PMC1 – Calcium-transporting ATPase 2, Saccharomyces cerevisiae

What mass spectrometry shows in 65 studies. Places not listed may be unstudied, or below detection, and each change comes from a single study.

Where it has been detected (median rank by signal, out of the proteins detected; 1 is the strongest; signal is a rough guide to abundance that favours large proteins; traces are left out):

- meiotic cells: #760 of 2600 (1 study)
- colonies: #1100 of 2500 (1 study)
- cultured cells: #1400 of 3600 (48 studies, middle half 1000 to 1800)

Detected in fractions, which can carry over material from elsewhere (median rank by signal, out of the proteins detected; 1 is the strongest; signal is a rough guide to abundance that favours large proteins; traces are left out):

- cultured cells, vacuolar membrane: #16 of 2600 (1 study)
- cultured cells, vacuoles: #64 of 1600 (4 studies, 26 to 150)
- cultured cells, carbonate-washed membranes: #130 of 2900 (1 study)
- cultured cells, ER membranes, Elo3 immunoisolation: #150 of 2100 (1 study)
- cultured cells, 6,000 g pellet: #350 of 4000 (1 study)
- cultured cells, crude membranes: #470 of 3500 (1 study)
- cultured cells, mitochondria: #580 of 3500 (2 studies, 430 to 730)
- cultured cells, 12,000 g pellet: #640 of 3600 (1 study)
- cultured cells, ER membranes, Rtn1 immunoisolation: #430 of 1600 (1 study)
- cultured cells, 3,000 g pellet: #740 of 3900 (1 study)
- cultured cells, insoluble fraction: #890 of 3300 (1 study)
- cultured cells, 1,000 g pellet: #970 of 3900 (1 study)

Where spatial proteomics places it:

- vacuole: yeast cells

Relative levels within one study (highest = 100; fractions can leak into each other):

- fractions of cultured cells: carbonate-washed membranes 100, ER membranes, Rtn1 immunoisolation 73, crude membranes 41, whole 15
- fractions of cultured cells: 6,000 g pellet 100, 3,000 g pellet 51, 12,000 g pellet 37, 1,000 g pellet 32, down to 24,000 g pellet 4

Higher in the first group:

- tunicamycin (4 h) vs untreated, in wild-type Saccharomyces cerevisiae cells grown in SCD medium: 25x (n=4)
- tunicamycin (2 h) vs untreated, in wild-type Saccharomyces cerevisiae cells grown in SCD medium: 3.2x (n=4)
- rpn4 deletion vs wild type, both untreated, in wild-type Saccharomyces cerevisiae cells grown in SCD medium: 4.2x (n=4)
- tunicamycin (4 h) vs untreated, in rpn4 deletion cells, in wild-type Saccharomyces cerevisiae cells grown in SCD medium: 5.4x (n=4)
- Zeocin vs untreated, in wild-type cells, in chromatin fraction of alpha-factor G1-arrested Saccharomyces cerevisiae cells: 1.3x (n=3)
- 2 h glycerol at 37°C vs glucose, wild type, in Saccharomyces cerevisiae BY4741 cells: 1.9x (n=4)
- 8 mM DTT (2 h) vs untreated, in whole-cell homogenate of Saccharomyces cerevisiae (strain SSY122) cells grown in SCD medium: 17x (n=3)
- 2 ug/ml tunicamycin (3 h) vs untreated, in whole-cell homogenate of Saccharomyces cerevisiae (strain SSY122) cells grown in SCD medium: 14x (n=3)
- ethanol vs glucose as carbon source, wild type, in Saccharomyces cerevisiae cells: 5x (n=4)
- vps1 deletion vs wild type, in vacuoles isolated from Saccharomyces cerevisiae cells: 3x (n=3)

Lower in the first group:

- 2 h recovery vs YPE growth, wild type, in Saccharomyces cerevisiae cells: 1.8x (n=3)
- 37 °C vs 23 °C in wild type, in mitochondria isolated from Saccharomyces cerevisiae YPH499 cells: 1.7x (n=4)

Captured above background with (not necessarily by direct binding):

- ALFA-tagged Lcb1 lacking transmembrane helix 1 pull-down vs untagged control pull-down, in anti-ALFA pull-downs from Saccharomyces cerevisiae cells: 6.3x (n=3)
- intermembrane space APEX vs no APEX, wild type, in streptavidin pull-downs of biotinylated proteins from isolated mitochondria of Saccharomyces cerevisiae: quantified only in WT IMS-APEX (n=4)

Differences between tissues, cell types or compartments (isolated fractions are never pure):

- Elo3-isolated ER membranes vs whole cell lysate, in Saccharomyces cerevisiae cells expressing Elo3 bait grown in SCD complete medium: 13x higher (n=3)
- Rtn1-isolated ER membranes vs whole cell lysate, in Saccharomyces cerevisiae cells expressing Rtn1 bait grown in SCD complete medium: 11x higher (n=3)

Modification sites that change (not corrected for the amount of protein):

- S472 phosphorylation (P38929): nitrogen starvation vs exponential growth, wild type, in Saccharomyces cerevisiae wild-type cells grown in synthetic dextrose complete medium: 1.6x higher (n=6)